**A0A3B6RG09 (Glycine-rich protein) in Triticum aestivum**

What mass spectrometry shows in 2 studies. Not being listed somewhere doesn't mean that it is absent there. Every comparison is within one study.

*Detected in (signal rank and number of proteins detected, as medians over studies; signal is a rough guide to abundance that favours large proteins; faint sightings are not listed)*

- leaf  rank 1700 of 4100 (1 study)
- root  rank 3900 of 6100 (1 study)

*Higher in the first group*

- leaves of hydroponically grown wheat seedlings (cultivar Leningradskaya 6); drought (20% PEG-6000, 8 days) vs control: 1.8-fold (n=3)